## Plasmodium falciparum PF3D7_1454700 6-phosphogluconate dehydrogenase, decarboxylating

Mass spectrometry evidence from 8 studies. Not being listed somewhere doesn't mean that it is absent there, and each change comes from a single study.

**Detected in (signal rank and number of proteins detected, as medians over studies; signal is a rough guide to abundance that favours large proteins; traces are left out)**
- asexual blood stage (Plasmodium falciparum with Homo sapiens) [rank 220 of 5900 (1 study)]
- stage V gametocytes [rank 150 of 2300 (1 study)]
- cultured cells [rank 360 of 3500 (3 studies, 250 to 530)]
- gametocytes [rank 1500 of 4300 (1 study)]
- cultured cells (Plasmodium falciparum with Homo sapiens) [rank 1200 of 2500 (1 study)]

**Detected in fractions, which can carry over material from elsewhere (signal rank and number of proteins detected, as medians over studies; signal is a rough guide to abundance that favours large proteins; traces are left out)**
- gametocytes, 25-35% sucrose fraction [rank 320 of 1600 (1 study)]
- gametocytes, 45-60% sucrose fraction [rank 430 of 1700 (1 study)]
- gametocytes, 35-45% sucrose fraction [rank 480 of 1700 (1 study)]

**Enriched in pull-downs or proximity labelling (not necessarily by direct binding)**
- anti-HA immunoprecipitates from Plasmodium falciparum DiCre clone II3 parasites in human erythrocytes at 16 h post-invasion; PfAP2-P-3HA pull-down vs control pull-down: 2.4x (n=3)